**Large ribosomal subunit protein uL2c (rpl2) in Chlamydomonas reinhardtii**

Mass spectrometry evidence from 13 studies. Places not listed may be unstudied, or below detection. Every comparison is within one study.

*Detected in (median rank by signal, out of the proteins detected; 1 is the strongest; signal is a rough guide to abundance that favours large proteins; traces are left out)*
cultured cells	rank 250 of 2000 (11 studies, middle half 200 to 360)

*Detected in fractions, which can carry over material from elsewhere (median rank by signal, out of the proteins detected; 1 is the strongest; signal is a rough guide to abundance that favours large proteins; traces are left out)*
cultured cells, thylakoids	rank 230 of 2200 (1 study)
cultured cells, extracellular vesicles	rank 370 of 1400 (1 study)